# TGGT1_277090 (carrier superfamily protein), Toxoplasma gondii

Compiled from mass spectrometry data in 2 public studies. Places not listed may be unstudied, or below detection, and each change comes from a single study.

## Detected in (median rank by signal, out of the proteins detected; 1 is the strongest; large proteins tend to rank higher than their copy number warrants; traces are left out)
tachyzoites | #3600 of 5300 (1 study)

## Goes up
Toxoplasma gondii GT1 tachyzoites purified from infected human foreskin fibroblast cultures | iron depletion (deferoxamine) vs control | 1.7x (n=3)
Toxoplasma gondii tachyzoites (RH dKU80 background) complemented with TgPRO, grown in human fibroblasts and isolated | 1% oxygen vs 21% oxygen, in parasites with wild-type TgPRO | 1.4x (n=3)
Toxoplasma gondii tachyzoites (RH dKU80 background) complemented with TgPRO, grown in human fibroblasts and isolated | 1% oxygen vs 21% oxygen, in parasites with RNA-binding-deficient TgPRO mutant | 1.4x (n=3)